== CTHT_0034320, Kinesin-like protein in Chaetomium thermophilum ==

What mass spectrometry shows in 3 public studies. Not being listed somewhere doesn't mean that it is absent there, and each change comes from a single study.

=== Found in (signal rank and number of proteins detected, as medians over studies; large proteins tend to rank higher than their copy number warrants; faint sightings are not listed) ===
- mycelium: rank 420 of 3700 (1 study)
- cultured cells: rank 1400 of 5000 (1 study)

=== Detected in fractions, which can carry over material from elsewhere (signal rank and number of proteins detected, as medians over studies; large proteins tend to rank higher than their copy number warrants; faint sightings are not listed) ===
- cultured cells, high-molecular-weight SEC fractions: rank 310 of 3000 (1 study)